DNA-binding ATPase (orf19.11978) in Candida albicans

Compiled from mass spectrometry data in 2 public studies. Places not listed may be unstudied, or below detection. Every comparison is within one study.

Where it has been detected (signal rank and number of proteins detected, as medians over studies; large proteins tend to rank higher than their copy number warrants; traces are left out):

* cultured cells — #1900 of 3300 (1 study)
* bone marrow-derived macrophages (Mus musculus with Candida albicans) — #4300 of 9300 (1 study)

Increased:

* Candida albicans SC5314 cells | Lee medium vs YNB minimal medium | 2.3-fold (n=4)